# I79_002575 CAD protein, Cricetulus griseus [G3GXT2]

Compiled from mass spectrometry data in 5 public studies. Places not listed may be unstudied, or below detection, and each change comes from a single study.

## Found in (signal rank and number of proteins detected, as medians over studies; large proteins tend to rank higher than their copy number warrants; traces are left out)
• CHO-K1 cells  rank 110 of 3700 (4 studies, 17 to 340)
• CHO-K1GS cells  rank 170 of 4700 (1 study)

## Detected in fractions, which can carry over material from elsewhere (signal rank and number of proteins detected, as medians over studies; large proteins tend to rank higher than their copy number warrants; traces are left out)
• CHO cells, subcellular fractions pooled  rank 310 of 4600 (1 study)